## Bos taurus TTC4, Tetratricopeptide repeat protein 4 [Q5EA11]

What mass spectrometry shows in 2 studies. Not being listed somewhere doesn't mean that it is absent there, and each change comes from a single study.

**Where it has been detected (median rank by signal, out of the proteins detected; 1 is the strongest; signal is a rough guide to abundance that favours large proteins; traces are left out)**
- arcuate nucleus | #2900 of 4300 (1 study)
- myoblasts | #3200 of 4800 (1 study)

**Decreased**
- primary bovine myoblast lines derived from skeletal muscle and expanded in culture | conventional differentiation medium vs undifferentiated myoblasts in myoblast medium | 1.7-fold (n=2)